# CD630_20080 Hydrolase, Clostridioides difficile

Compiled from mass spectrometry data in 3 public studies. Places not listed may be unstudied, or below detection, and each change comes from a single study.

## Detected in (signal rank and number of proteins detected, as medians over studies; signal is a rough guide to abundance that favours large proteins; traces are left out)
* cultured cells (Clostridioides difficile with Agathobacter rectalis); no. 270 of 1700 (1 study)
* cultured cells; no. 380 of 1600 (3 studies, 150 to 380)

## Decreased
* Clostridioides difficile 630 grown anaerobically in mGAM medium | co-culture with Agathobacter rectalis vs mono-culture | 1.8x (n=4)